== Gallus gallus CLEC3B Tetranectin ==

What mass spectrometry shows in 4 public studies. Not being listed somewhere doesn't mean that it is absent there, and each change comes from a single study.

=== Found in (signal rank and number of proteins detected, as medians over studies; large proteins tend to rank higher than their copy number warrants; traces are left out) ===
* blood plasma; #140 of 660 (1 study)
* bursa of Fabricius (Gallus gallus with Reticuloendotheliosis virus); #2300 of 5600 (1 study)

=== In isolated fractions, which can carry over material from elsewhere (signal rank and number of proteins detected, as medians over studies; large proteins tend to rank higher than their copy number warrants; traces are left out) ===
* egg yolk, extracellular vesicles; #73 of 490 (1 study)

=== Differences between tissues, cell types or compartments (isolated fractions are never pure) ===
* migrasomes (collagen) vs cell body — Gallus gallus embryo cells — 1.9× higher (n=3)